Beta-galactosidase 6 (Os03g0255100) in Oryza sativa [Q10NX8]

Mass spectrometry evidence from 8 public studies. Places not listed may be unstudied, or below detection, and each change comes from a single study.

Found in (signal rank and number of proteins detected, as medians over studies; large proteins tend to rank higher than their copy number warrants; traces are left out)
- leaf  #1000 of 6200 (5 studies, 450 to 3100)
- seedling  #890 of 4200 (1 study)
- shoot  #1000 of 4300 (1 study)
- shoot (Oryza sativa with Rhizoctonia solani)  #1000 of 4300 (1 study)
- leaf (Oryza sativa with Magnaporthe oryzae)  #830 of 2300 (1 study)
- anther  #1100 of 1700 (1 study)
- seed  #3700 of 6000 (1 study)

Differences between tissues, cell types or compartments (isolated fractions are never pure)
- seed vs leaf — Oryza sativa — 1.6x lower (n=3)